Volume-regulated anion channel subunit LRRC8E (LRRC8E) in Homo sapiens

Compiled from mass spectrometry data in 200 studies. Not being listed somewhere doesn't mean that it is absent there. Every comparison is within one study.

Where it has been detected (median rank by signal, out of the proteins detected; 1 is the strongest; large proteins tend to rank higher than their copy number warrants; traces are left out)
• Flp-In 293 cells  #1200 of 7700 (1 study)
• SaOS-2 cells  #1600 of 7000 (1 study)
• HEK293 Flp-In cells  #1800 of 8400 (1 study)
• KYSE-270 cells  #1800 of 8300 (1 study)
• BT-20 cells  #2100 of 8100 (1 study)
• RCC4 cells  #1900 of 6300 (1 study)
• PEO1 cells  #2000 of 6300 (1 study)
• proximal tubular epithelial cells  #2100 of 6400 (1 study)
• craniopharyngioma  #2200 of 5300 (1 study)
• N/TERT-1 keratinocytes  #2700 of 6900 (1 study)
• LS174T cells  #2500 of 6000 (1 study)
• organotypic epidermis  #2700 of 6700 (1 study)
• PSN1 cells  #3100 of 8900 (1 study)
• A431 cells  #3100 of 8000 (2 studies, 3000 to 3100)
• SK-BR-3 cells  #2600 of 5600 (1 study)
• A1847 cells  #2400 of 4400 (1 study)
• MDA-MB-468 cells  #2700 of 5600 (5 studies, 1500 to 5000)
• 1BR3-hTERT cells  #3100 of 7400 (1 study)
• PC-3 cells  #3000 of 6400 (9 studies, middle half 2300 to 3600)
• U-87 MG cells  #3300 of 7900 (2 studies, 2200 to 4400)
• Hs 578T cells  #2900 of 5800 (1 study)
• NCI-H292 cells  #2900 of 6000 (1 study)
• A549 cells (Homo sapiens with Influenza A virus)  #3600 of 8800 (2 studies, 2800 to 4500)
• IMR-90 cells  #3400 of 7500 (1 study)
• cultured breast cell line  #3300 of 6900 (1 study)
• OVCAR-8 cells  #3100 of 6300 (2 studies, 2300 to 4000)
• HCT116 cells  #3400 of 7200 (13 studies, middle half 3100 to 3700)
• SU.86.86 cells  #3500 of 7900 (1 study)
• low-grade serous ovarian cancer cells  #2300 of 3400 (1 study)
• valve interstitial cells  #3500 of 7600 (1 study)
• HMC3 cells  #3600 of 8100 (2 studies, 3100 to 4200)
• NCI-H1975 cells  #3600 of 7900 (1 study)
• QBI-293 cells  #3400 of 7000 (1 study)
• MIA PaCa-2 cells  #3500 of 6800 (5 studies, 3300 to 3900)
• NCI-H1568 cells  #3600 of 7200 (1 study)
• COR-L24 cells  #3900 of 8500 (1 study)
• MCF10A cells  #3600 of 7200 (5 studies, 3000 to 4200)
• RKO cells  #3700 of 7300 (3 studies, 3300 to 4300)
• keratinocytes  #3100 of 4900 (1 study)
• bladder cancer cell lines  #3000 of 4900 (1 study)
• U2OS cells  #3800 of 7500 (8 studies, middle half 2200 to 5200)
• HaCaT cells (Homo sapiens with Human alphaherpesvirus 1)  #3300 of 5800 (1 study)
• SK-MEL-147 cells  #3900 of 8000 (1 study)
• SUM159PT cells  #3300 of 5600 (1 study)
• ARPE-19 cells  #4100 of 8300 (1 study)
• T47D cells  #3400 of 5600 (1 study)
• Ishikawa cells  #3800 of 6800 (1 study)
• foreskin fibroblasts  #3900 of 7200 (1 study)
• MDA-MB-231 cells  #3900 of 7100 (8 studies, middle half 3000 to 5200)
• pancreatic cancer cells  #3900 of 7000 (2 studies, 3600 to 4200)
• skin organoid epidermis  #3900 of 7100 (1 study)
• HEK293 cells  #4300 of 8800 (6 studies, 2400 to 6200)
• breast tumor  #3200 of 4600 (1 study)
• MDA-MB-231-LM2 cells  #3500 of 5600 (1 study)
• Flp-In T-REx 293 cells  #4300 of 8300 (1 study)
• BT-474 cells  #4100 of 7700 (2 studies, 3200 to 5100)
• hTERT RPE-1 cells  #4200 of 7800 (2 studies, 3300 to 5200)
• HEK293T cells  #4100 of 7100 (6 studies, 2100 to 6500)
• fibroblasts  #4100 of 7200 (2 studies, 3900 to 4300)
• OV81.2 cells  #4200 of 7200 (1 study)
• ovarian clear cell carcinoma cells  #3800 of 6100 (1 study)
• NCI-H660 cells  #4800 of 9500 (1 study)
• MCF7 cells  #4400 of 7800 (8 studies, middle half 3900 to 4800)
• T24 cells  #4400 of 7700 (2 studies, 3100 to 5700)
• GP2d cells  #3900 of 6200 (1 study)
• Huh7 cells  #4300 of 7500 (6 studies, 3600 to 6300)
• Huh7 cells (Homo sapiens with MERS coronavirus)  #4100 of 6900 (1 study)
• LNCaP AI cells  #4100 of 6700 (1 study)
• mammary xenograft tumor (Homo sapiens with Mus musculus)  #4500 of 8100 (1 study)
• HepG2 cells  #4500 of 7800 (11 studies, middle half 3700 to 5000)
• OVCAR-3 cells  #4700 of 8700 (2 studies, 3300 to 6100)
• LNCaP cells  #4000 of 6300 (3 studies, 2900 to 4300)
• head and neck squamous cell carcinoma tumor  #4900 of 9200 (1 study)
• HaCaT cells  #4700 of 8400 (3 studies, 3200 to 4900)
• A549 cells  #4800 of 8700 (4 studies, 3200 to 5800)
• GAMG cells  #4400 of 7400 (1 study)
• BE(2)-C cells  #4500 of 7400 (1 study)
• HAP1 cells  #4500 of 7400 (6 studies, 620 to 5800)
• PANC-1 cells  #4700 of 7800 (1 study)
• HT-1080 cells  #4900 of 8500 (2 studies, 4700 to 5100)
• glioblastoma cells  #4500 of 7200 (1 study)
• A375 cells  #4200 of 6100 (3 studies, 1100 to 5500)
• fibroblasts (Homo sapiens with Human betaherpesvirus 5)  #4500 of 6900 (1 study)
• SW480 cells  #5000 of 8500 (3 studies, 3100 to 5800)
• induced pluripotent stem cells  #4600 of 7200 (1 study)
• A-498 cells  #4700 of 7400 (1 study)
• pericytes  #4400 of 6500 (1 study)
• cervical squamous cell carcinoma cells  #4400 of 6300 (1 study)
• HFFF2 cells (Homo sapiens with Human betaherpesvirus 5)  #4600 of 6800 (1 study)
• BLM cells  #4900 of 7700 (1 study)
• NCI-H2030 cells  #5000 of 7900 (1 study)
• Huh7 cells (Homo sapiens with Severe acute respiratory syndrome coronavirus 2)  #4900 of 7600 (1 study)
• pericytes (Homo sapiens with Severe acute respiratory syndrome coronavirus 2)  #4500 of 6500 (1 study)
• patient-derived tumoroids  #4600 of 6600 (1 study)
• LPS141 cells  #4600 of 6600 (1 study)
• LS180 cells  #5900 of 11000 (1 study)
• MCF7 and T47D cells  #4900 of 7400 (1 study)
• Hep3B2.1-7 cells  #4600 of 6600 (1 study)
• melanoma  #4900 of 7300 (1 study)
• prostate cancer organoids  #4800 of 7100 (1 study)
• 293T cells  #5000 of 7600 (1 study)
• kidney tubular epithelial cells  #5500 of 9200 (1 study)
• 293T cells (Homo sapiens with Severe acute respiratory syndrome coronavirus 2)  #5000 of 7600 (1 study)
• LM2 cells  #5000 of 7400 (1 study)
• HFFF-TERT fibroblasts  #4900 of 7000 (1 study)
• H441 cells  #5100 of 7700 (2 studies, 5000 to 5200)
• gastric cancer cell lines  #5100 of 7500 (1 study)
• SW1463 cells  #5500 of 8600 (1 study)
• SK-MEL-28 cells  #6200 of 11000 (1 study)
• Calu-3 cells  #5100 of 7400 (1 study)
• cholangiocytes  #5200 of 7500 (1 study)
• lung  #5700 of 8800 (1 study)
• prostate cancer cells  #5600 of 8400 (2 studies, 4800 to 6500)
• HT-29 cells  #6100 of 9100 (3 studies, 3300 to 6300)
• T-REx-293 cells  #6100 of 8900 (1 study)
• trophectoderm-like cells  #6000 of 8600 (1 study)

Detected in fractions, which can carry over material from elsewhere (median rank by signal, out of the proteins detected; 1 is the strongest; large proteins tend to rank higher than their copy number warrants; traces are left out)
• OVCAR-8 cells, cell surface  #190 of 1300 (1 study)
• T128 cells, cell surface  #480 of 2800 (1 study)
• MIA PaCa-2 cells, cell surface  #350 of 1300 (1 study)
• PNT2 cells, membranes  #620 of 3000 (1 study)
• PC-3 cells, membranes  #870 of 4600 (1 study)
• HCT116 cells, nucleus  #1100 of 4100 (2 studies, 830 to 1300)
• glioblastoma cells, mitochondria-associated membranes  #2200 of 7500 (1 study)

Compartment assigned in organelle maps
• plasma membrane  U2OS cells, HCC827 cells, NCI-H322 cells, U251 cells, HEK293 cells

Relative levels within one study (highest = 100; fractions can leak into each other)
• thyroid cancer cells 100, endometrium cancer cell lines 100, upper aerodigestive tract cancer cell lines 95, prostate cancer cell lines 80, down to haematopoietic and lymphoid cancer cell lines 16
• HCC1937 cells 100, HCC1954 cells 78, SK-BR-3 cells 64, LCC2 cells 61, down to BT-549 cells 52
• HCC1419 cells 100, HCC38 cells 83, HCC1143 cells 81, MDA-MB-157 cells 65, down to MCF7 cells 46
• KYSE-270 cells 100, SU.86.86 cells 33, COR-L24 cells 31
• PNT2 cells membranes 100
• RPE1 cells 100, HCT116 cells 73, U2OS cells 59, HEK293T cells 27
• A431 cells 100, NCI-H1975 cells 69, LPS141 cells 67, SK-MEL-147 cells 54, down to Jurkat cells 14
• PH5CM-LTb1 cells 100, PH5CH-LTm cells 76, PH5CH cells 72, HepG2 cells 37, down to HLE cells 2
• fractions of HEK293T cells: REEP5-positive ER membrane vesicles 100, microsomes 18, whole 10
• fractions of MDA-MB-231 cells: motile vesicles 100, blebbisomes 86, large extracellular vesicles 57, small extracellular vesicles 46

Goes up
• human Calu-3 lung adenocarcinoma cells; alpha variant SARS-CoV-2 (7 days) vs not infected: 1.4-fold (n=3)
• cultured human cells (FamC set); Torin plus ATR inhibitor vs Torin alone: 1.4-fold (n=4)
• cultured human cells; STM METTL3 inhibitor vs DMSO: 1.4-fold (n=4)
• human DLD-1 colorectal cancer cells; WEHI-092 (10 µM, 6 h) vs DMSO: 1.5-fold (n=5)
• human DLD-1 colorectal adenocarcinoma cells; WEHI-092 (6 h) vs DMSO: 1.5-fold (n=5)
• human HEK293 cells; ATP5F1B knockout vs wild type: 1.5-fold (n=3)
• human HEK293 wild-type cells; hypoxia (1% O2, 1 week) vs normoxia (21% O2): 1.8-fold (n=3)
• human HEK293T cells; chronic heat stress 39 °C for 1 day vs 37 °C, wild type: 2.1-fold (n=3)
• human HEK293T cells; chronic heat stress 39 °C for 4 days vs 37 °C, wild type: 4-fold (n=3)
• cell surface of human HF-TERT fibroblasts infected with HCMV for 72 h; HCMV lacking UL148 vs wild-type HCMV: 2.6-fold (n=2)
• cell surface of human HF-TERT fibroblasts infected with HCMV for 72 h; HCMV lacking UL148 and UL148D vs wild-type HCMV: 2.5-fold (n=2)
• human induced pluripotent stem cells differentiated into keratinocytes in culture; day 17 of differentiation vs day 0: 2.5-fold (n=5)
• human Ff-I01 iPSCs differentiated into hepatocyte-like cells in 2D culture; day 4 of differentiation vs day 0 iPSCs: 2.2-fold (n=2)
• human Ff-I01 iPSCs differentiated into hepatocyte-like cells in 2D culture; day 7 of differentiation vs day 0 iPSCs: 3-fold (n=3)
• human Ff-I01 iPSCs differentiated into hepatocyte-like cells in 2D culture; day 9 of differentiation vs day 0 iPSCs: 2.3-fold (n=3)
• human Ff-I01 iPSCs differentiated into hepatocyte-like cells in 2D culture; day 11 of differentiation vs day 0 iPSCs: 2.3-fold (n=3); this study has 3 more such comparisons
• human K029A melanoma cells; chronic BRAF-inhibitor resistant vs parental, both DMSO-treated: 2.4-fold (n=3)
• lysosomes isolated by Lyso-IP from human K562 CRISPRi cells (total lysosomal extract); ATP6V1E1 knockdown vs non-targeting control: 1.5-fold (n=3)
• human MDA-MB-231 breast cancer cells; palbociclib (7 days) vs DMSO, in serum-containing medium: 1.4-fold (n=2)
• human PC3 prostate cancer cells vs human RWPE-1 benign prostate epithelial cells; PC3 prostate cancer cells vs benign RWPE-1 cells, both in MEM: 2.1-fold (n=3)
• human induced pluripotent stem cell-derived retinal pigment epithelium monolayers; 12 h after enzymatic dissociation vs undissociated monolayer: 1.5-fold (n=3)
• human induced pluripotent stem cell-derived retinal pigment epithelium monolayers; 48 h after enzymatic dissociation vs undissociated monolayer: 1.7-fold (n=3)
• human SKOV3-IP1 ovarian cancer cells; 500 nM decitabine vs untreated: 1.9-fold (n=3)
• human UM-Chor1 chordoma cells expressing Cas9; TBXT-inhibiting DARPin D4 vs control DARPin E3_5, both with non-targeting sgRNA: 1.5-fold (n=3)
• human UM-Chor1 chordoma cells expressing Cas9; TBXT-inhibiting DARPin D4 vs control DARPin E3_5, both with IGFBP3 knockout: 1.5-fold (n=3)
• human VL-17A cells (HepG2 derivative overexpressing alcohol dehydrogenase and CYP2E1); 100 mM ethanol for 48 h vs untreated: 2.3-fold (n=5)

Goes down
• human 22Rv1 prostate cancer cells vs human RWPE-1 benign prostate epithelial cells; 22Rv1 prostate cancer cells vs benign RWPE-1 cells, both in MEM: 1.7-fold (n=3)
• cultured human cells (FamC set); Torin vs DMSO: 1.4-fold (n=4)
• embryoid bodies differentiated from human hi12 iPSCs vs human hi12 induced pluripotent stem cells; embryoid bodies vs iPSCs: 2-fold (n=3)
• embryoid bodies differentiated from human HS980 embryonic stem cells vs human HS980 embryonic stem cells; embryoid body differentiation vs undifferentiated stem cells: 1.4-fold (n=3)
• human HEK293T cells; chronic heat stress 39 °C for 1 day vs 37 °C, Hsp90β knockout: 2.8-fold (n=3)
• proliferative early-passage human IMR90 lung fibroblasts; DMAG-17 (3 days) vs untreated: 2.1-fold (n=3)
• proliferative early-passage human IMR90 lung fibroblasts; serum starvation (0.01% FBS, 1 day) vs complete medium: 1.5-fold (n=3)
• H9 human embryonic stem cells differentiating into induced neurons by NGN2 induction; day 2 vs day 0 of neuronal differentiation: 1.4-fold (n=2)
• H9 human embryonic stem cells differentiating into induced neurons by NGN2 induction; day 4 vs day 0 of neuronal differentiation: 4.2-fold (n=2)
• H9 human embryonic stem cells differentiating into induced neurons by NGN2 induction; day 6 vs day 0 of neuronal differentiation: 10-fold (n=2)
• H9 human embryonic stem cells differentiating into induced neurons by NGN2 induction; day 8 vs day 0 of neuronal differentiation: 15-fold (n=2); this study has 2 more such comparisons
• human induced pluripotent stem cells 201B7 vs human dermal fibroblasts HDF1388 in culture; iPSC 201B7 vs parental dermal fibroblasts: 2-fold (n=3)
• membrane proteins from human lung adenocarcinoma cell lines; CL1-5 cell line vs CL1-0 cell line: 1.8-fold (n=3)
• early-stage non-small cell lung cancer tumours; large cell neuroendocrine carcinoma vs adenocarcinoma: 1.5-fold (n=10)
• human MDA-MB-231 triple-negative breast cancer cells; radioresistant vs parental (radiosensitive): 1.9-fold (n=3)
• in vitro differentiated human SGBS adipocytes; 10 µM TBBPA vs DMSO (8 days): quantified only in DMSO 8 days (n=4)
• in vitro differentiated human SGBS adipocytes; 10 µM TCBPA vs DMSO (8 days): 2.1-fold (n=4)

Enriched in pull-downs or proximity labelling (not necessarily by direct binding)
• streptavidin pull-downs of surface proximity-biotinylated proteins from human BLM melanoma cells; anti-PD-L1 proximity biotinylation pull-down vs IgG1 isotype control: 3.6-fold (n=3)
• cell surface of human 293T cells; biotinylated glycoproteins vs non-biotinylated background, parental cells: 230-fold (n=4)
• cell surface of human 293T cells; biotinylated glycoproteins vs non-biotinylated background, TECPR2 mutant cells: 190-fold (n=4)
• anti-AAK1 immunoprecipitates from human hTERT RPE1 cells; anti-AAK1 IP from wild-type vs AAK1 knockout cells: 53-fold (n=4)
• StcE E447D mucin pull-downs from human OVCAR-3 ovarian cancer cell lysate vs human OVCAR-3 ovarian cancer cell lysate; StcE E447D pull-down vs unenriched lysate: 30-fold (n=3)
• streptavidin pull-downs from human RCC4 clear cell renal carcinoma cells expressing TurboID fusions; HILPDA-TurboID pull-down vs NES-TurboID pull-down: quantified only in HILPDA bait (n=2)
• StcE E447D mucin pull-downs from human SK-BR-3 breast cancer cell lysate vs human SK-BR-3 breast cancer cell lysate; StcE E447D pull-down vs unenriched lysate: 130-fold (n=3)
• streptavidin pull-downs from human U87MG glioma cells; surface-biotinylated capture vs control capture, normoxia: quantified only in Surface normoxia (n=3)
• streptavidin pull-downs from human U87MG glioma cells; surface-biotinylated capture vs control capture, hypoxia: quantified only in Surface hypoxia (n=3)
• streptavidin pull-downs from human U87MG glioma cells; endocytosed biotinylated capture vs control capture, normoxia: quantified only in Endocytosed normoxia (n=3)
• streptavidin pull-downs from human U87MG glioma cells; endocytosed biotinylated capture vs control capture, hypoxia: quantified only in Endocytosed hypoxia (n=3)

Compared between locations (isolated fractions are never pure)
• Homo sapiens; HepG2 cells vs PH5CH hepatocytes: 1.9-fold lower (n=3)
• Homo sapiens; HLE cells vs PH5CH hepatocytes: 36-fold lower (n=3)
• extracellular vesicles from human MDA-MB-231 breast cancer cells; MoVes vs small EVs: 2.2-fold higher (n=3)